## Ribitol-5-phosphate cytidylyltransferase 2 (tarI'), Staphylococcus aureus

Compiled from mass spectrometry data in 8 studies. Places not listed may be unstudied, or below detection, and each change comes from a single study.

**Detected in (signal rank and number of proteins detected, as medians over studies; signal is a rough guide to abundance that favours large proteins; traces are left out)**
cultured cells — rank 930 of 1500 (7 studies, 290 to 980)

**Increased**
A549 cell infection environment vs TSB medium [ciprofloxacin-sensitive Staphylococcus aureus (strain NCTC 8325 background)]: 2.5x (n=3)
monensin-resistant mutant 2 vs susceptible parent strain [Staphylococcus aureus USA300 JE2 strains grown in Mueller-Hinton broth]: 1.5x (n=2)
monensin-resistant mutant 4 vs susceptible parent strain [Staphylococcus aureus USA300 JE2 strains grown in Mueller-Hinton broth]: 1.6x (n=2)